SPP2 – Secreted phosphoprotein 2, Canis lupus

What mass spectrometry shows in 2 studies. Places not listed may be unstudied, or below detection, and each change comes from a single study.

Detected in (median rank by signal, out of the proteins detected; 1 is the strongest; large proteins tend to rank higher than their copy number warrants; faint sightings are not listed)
  bone  no. 56 of 110 (1 study)
  cerebrospinal fluid  no. 220 of 1000 (1 study)

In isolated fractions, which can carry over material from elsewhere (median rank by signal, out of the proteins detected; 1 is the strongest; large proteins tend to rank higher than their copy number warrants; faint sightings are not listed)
  cerebrospinal fluid, SEC fraction 4  no. 110 of 1100 (1 study)
  cerebrospinal fluid, extracellular vesicles  no. 130 of 1300 (1 study)
  cerebrospinal fluid, SEC fraction 5  no. 180 of 1200 (1 study)
  cerebrospinal fluid, depleted of abundant proteins  no. 270 of 1100 (1 study)

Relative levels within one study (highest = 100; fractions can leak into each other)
  fractions of cerebrospinal fluid: SEC fraction 4 100, extracellular vesicles 71, whole 28, SEC fraction 5 25, down to depleted of abundant proteins 20

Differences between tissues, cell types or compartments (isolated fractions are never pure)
  pooled cerebrospinal fluid from dogs | SEC fraction 3 (EV-enriched) vs intact CSF | 2.5x higher (n=3)